Fatty acid oxidation complex subunit alpha (fadJ), Escherichia coli [P77399]

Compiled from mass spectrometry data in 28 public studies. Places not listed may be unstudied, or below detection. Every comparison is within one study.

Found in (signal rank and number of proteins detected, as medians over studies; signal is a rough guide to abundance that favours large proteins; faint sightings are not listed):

- cultured cells (Escherichia coli with Piromyces finnis): no. 740 of 1600 (1 study)
- cultured cells: no. 1200 of 2200 (17 studies, middle half 800 to 1400)
- biofilm: no. 1300 of 2100 (2 studies, 900 to 1700)
- cultured cells (Escherichia coli with Escherichia virus T7): no. 1800 of 2700 (1 study)
- biofilm (Proteus mirabilis with Escherichia coli): no. 3700 of 5300 (1 study)

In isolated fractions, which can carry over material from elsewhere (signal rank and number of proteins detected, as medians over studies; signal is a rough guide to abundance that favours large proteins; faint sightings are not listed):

- cultured cells, membrane vesicles, gradient fraction 4: no. 200 of 2000 (1 study)
- cultured cells, membrane vesicles, gradient fraction 3: no. 200 of 1600 (1 study)
- cultured cells, membrane vesicles, gradient fraction 5: no. 230 of 2000 (1 study)
- cultured cells, membrane vesicles, gradient fraction 2: no. 160 of 760 (1 study)
- cultured cells, membrane vesicles, gradient fraction 6: no. 310 of 2000 (1 study)
- cultured cells, membranes: no. 360 of 1600 (2 studies, 360 to 370)
- cultured cells, membrane vesicles, gradient fraction 7: no. 460 of 2000 (1 study)
- cultured cells, membrane vesicles, gradient fraction 11: no. 450 of 1900 (1 study)
- cultured cells, membrane vesicles, gradient fraction 8: no. 590 of 2000 (1 study)

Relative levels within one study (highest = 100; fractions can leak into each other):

- fractions of cultured cells: membrane vesicles, gradient fraction 4 100, membrane vesicles, gradient fraction 3 87, membrane vesicles, gradient fraction 5 81, membrane vesicles, gradient fraction 2 62, down to membrane vesicles, gradient fraction 8 27

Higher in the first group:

- ssrA deletion vs wild type, both with pMW118 vector, in Escherichia coli BW25113 cultures carrying the pMW118 vector: quantified only in ΔssrA (n=3)
- carbon starvation (4 h in M9 salts without carbon) vs exponential growth in LB, in Escherichia coli K-12 cultures grown in LB: 5-fold (n=2)
- sdsR deletion vs wild type, in Escherichia coli K-12 MG1655 cells grown in Gutnick minimal medium and nitrogen-starved for 24 h: 1.3-fold (n=3)
- K4M* strain vs K4e parental strain, in engineered formatotrophic Escherichia coli K4 strains: 2.8-fold (n=3)
- evolved K4Me1 vs K4e parental strain, in engineered formatotrophic Escherichia coli K4 strains: 2.8-fold (n=3)
- evolved K4Me2 vs K4e parental strain, in engineered formatotrophic Escherichia coli K4 strains: 3.4-fold (n=3)

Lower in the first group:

- norvaline added vs no addition, editing-deficient IleRS, in Escherichia coli K-12 cells: quantified only in ed blank (n=4)
- hfq deletion vs wild type, in Escherichia coli K-12 MG1655 cells grown in Gutnick minimal medium and nitrogen-starved for 24 h: 1.4-fold (n=3)
- nitroxoline-resistant mutant M1 vs wild type, in Escherichia coli ATCC 25922 grown to early stationary phase in Mueller-Hinton broth: 2-fold (n=4)
- nitroxoline-resistant mutant M7 vs wild type, in Escherichia coli ATCC 25922 grown to early stationary phase in Mueller-Hinton broth: 1.6-fold (n=4)
- nitroxoline-resistant mutant M10 vs wild type, in Escherichia coli ATCC 25922 grown to early stationary phase in Mueller-Hinton broth: 4-fold (n=4)
- lon E240K suppressor vs rnpA49 parent, both at 30 C, in Escherichia coli K-12 MG1655 cultures: 1.8-fold (n=2)
- lon E240K suppressor vs rnpA49 parent, both at 40 C, in Escherichia coli K-12 MG1655 cultures: 1.8-fold (n=2)
- corramycin (0.125x MIC) vs DMSO, in Escherichia coli ATCC 25922 cells grown in LB to early stationary phase: 1.9-fold (n=4)

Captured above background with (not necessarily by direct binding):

- phosphohistidine analog probe pull-down vs methyl control probe pull-down, in photoaffinity probe streptavidin pull-downs from Escherichia coli K-12 lysate: quantified only in pHis analog probe (n=3)